## Toxoplasma gondii TGGT1_209420, Uncharacterized protein

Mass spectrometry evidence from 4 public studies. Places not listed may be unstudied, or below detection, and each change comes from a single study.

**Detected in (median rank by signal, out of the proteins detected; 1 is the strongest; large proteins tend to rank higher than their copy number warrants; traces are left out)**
tachyzoites  #1100 of 4400 (3 studies, 970 to 1300)
cultured cells  #1300 of 2600 (1 study)

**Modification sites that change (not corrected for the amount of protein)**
S116 phosphorylation (TGGT1_209420): extracellular RH ΔKu80 Toxoplasma gondii tachyzoites harvested from human foreskin fibroblast cultures; RON13 knock-down complemented with wild-type RON13 vs complemented with catalytically dead RON13: 4.2x higher (n=4)